Title: Plasmodium falciparum PF3D7_0532300 (Plasmodium RESA N-terminal domain-containing protein) [Q8I3F1]

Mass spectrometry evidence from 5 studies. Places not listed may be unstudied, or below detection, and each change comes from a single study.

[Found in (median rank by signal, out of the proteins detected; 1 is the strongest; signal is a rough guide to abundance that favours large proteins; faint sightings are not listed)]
  asexual blood stage (Plasmodium falciparum with Homo sapiens): #120 of 5900 (1 study)
  cultured cells (Plasmodium falciparum with Homo sapiens): #330 of 2500 (1 study)
  cultured cells: #590 of 3800 (2 studies, 180 to 1000)
  gametocytes: #1300 of 4300 (1 study)

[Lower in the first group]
  DPL deletion vs wild type, day 6, in Plasmodium falciparum IGP2 gametocytes in cultured human red blood cells: 1.7x (n=4)

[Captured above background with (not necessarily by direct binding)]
  JB-160 probe pull-down vs DMSO without probe, in streptavidin pull-downs from Plasmodium falciparum 3D7 parasite lysates: 3.7x (n=3)